STXBP5L (Syntaxin-binding protein 5-like) in Sus scrofa [A0A287AM85]

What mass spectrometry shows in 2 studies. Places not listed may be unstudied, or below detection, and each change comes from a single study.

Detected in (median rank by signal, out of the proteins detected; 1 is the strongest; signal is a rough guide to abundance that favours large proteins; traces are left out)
- caudate nucleus [#2300 of 5100 (1 study)]
- cerebral cortex [#2500 of 4600 (1 study)]
- pituitary gland [#4100 of 6400 (1 study)]